Compounds identified in milk oolong tea (Camellia sinensis)

Leaves of milk oolong, a partially oxidised tea (Camellia sinensis) known for its creamy aroma, were extracted and analysed by liquid chromatography with tandem mass spectrometry in a broad food survey. Compounds were named by matching fragmentation spectra to public reference libraries, which captures only a fraction of what is present.

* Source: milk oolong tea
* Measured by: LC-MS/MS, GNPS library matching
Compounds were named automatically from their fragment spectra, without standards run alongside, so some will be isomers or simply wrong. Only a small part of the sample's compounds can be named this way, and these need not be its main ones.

* Afzelechin
* Epigallocatechin
* Phenylalanine
* Theanine
* Theobromine
* Tryptophan

Theanine, an amino acid largely specific to tea, the catechins epigallocatechin and afzelechin, and the purine alkaloid theobromine are all hallmarks of Camellia sinensis leaves.